**GRHPR Glyoxylate and hydroxypyruvate reductase, Macaca fascicularis**

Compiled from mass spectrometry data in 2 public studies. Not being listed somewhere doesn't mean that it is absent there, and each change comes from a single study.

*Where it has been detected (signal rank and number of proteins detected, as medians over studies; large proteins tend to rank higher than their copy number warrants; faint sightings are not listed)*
* cerebral cortex: #1600 of 5300 (1 study)
* spinal cord: #1700 of 5200 (1 study)

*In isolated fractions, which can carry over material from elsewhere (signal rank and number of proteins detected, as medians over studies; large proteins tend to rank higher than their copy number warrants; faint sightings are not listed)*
* cerebral cortex, synaptosomes: #1100 of 7900 (1 study)